**Q6LED0 Histone H3.1 in Rattus norvegicus**

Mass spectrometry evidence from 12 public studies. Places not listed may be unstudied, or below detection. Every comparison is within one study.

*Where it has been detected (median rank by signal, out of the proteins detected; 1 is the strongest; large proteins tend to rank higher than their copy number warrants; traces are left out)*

INS-1 832/13 cells; no. 6 of 3200 (1 study)
ovary; no. 49 of 2300 (1 study)
bone marrow mesenchymal stromal cells; no. 92 of 7300 (1 study)
spinal cord; no. 220 of 4600 (2 studies, 110 to 330)
urine; no. 180 of 1900 (1 study)
thymus; no. 340 of 3800 (1 study)
kidney; no. 700 of 6500 (2 studies, 14 to 1400)
astrocytes; no. 590 of 3700 (1 study)
lung; no. 990 of 5100 (1 study)
cardiomyocytes; no. 1200 of 5500 (1 study)
skeletal muscle; no. 1500 of 3400 (1 study)
visual cortex; no. 1200 of 1900 (1 study)
lateral septum; no. 2300 of 3800 (1 study)

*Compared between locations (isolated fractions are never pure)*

testis vs kidney, in Rattus norvegicus: 1.5-fold higher (n=4)